## Vitis vinifera VIT_15s0046g03030 (C2 domain-containing protein)

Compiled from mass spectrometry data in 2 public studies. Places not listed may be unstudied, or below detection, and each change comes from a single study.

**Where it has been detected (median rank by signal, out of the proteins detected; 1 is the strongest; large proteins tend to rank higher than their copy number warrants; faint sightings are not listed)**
- young leaf — #660 of 2400 (1 study)
- young leaf (Vitis vinifera with Grapevine red blotch virus) — #750 of 2400 (1 study)
- leaf petiole (Vitis vinifera with Grapevine red blotch virus) — #1200 of 4000 (1 study)
- berry mesocarp — #750 of 1400 (1 study)
- leaf petiole — #1700 of 3900 (1 study)
- leaf (Vitis vinifera with Grapevine red blotch virus) — #1600 of 3000 (1 study)
- leaf — #1700 of 2900 (1 study)

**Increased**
- berry mesocarp of Niagara Rosada grapevine; veraison vs pre-veraison: 2.2× (n=3)
- berry mesocarp of Niagara Rosada grapevine; post-veraison vs pre-veraison: 1.8× (n=3)